**Lactadherin (I79_024197), Cricetulus griseus [G3IK05]**

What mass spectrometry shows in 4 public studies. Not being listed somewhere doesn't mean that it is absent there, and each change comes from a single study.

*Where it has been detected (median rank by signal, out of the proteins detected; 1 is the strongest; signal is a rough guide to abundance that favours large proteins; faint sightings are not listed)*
- CHO-K1GS cells — no. 1800 of 4700 (1 study)
- CHO-K1 cells — no. 1800 of 3700 (2 studies, 1700 to 1800)

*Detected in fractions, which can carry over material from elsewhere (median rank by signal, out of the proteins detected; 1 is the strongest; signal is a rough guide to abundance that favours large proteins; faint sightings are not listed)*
- CHO-K1 cells, microvesicles — no. 41 of 300 (1 study)
- CHO-K1 cells, extracellular vesicles — no. 58 of 280 (1 study)
- CHO cells, subcellular fractions pooled — no. 1000 of 4600 (1 study)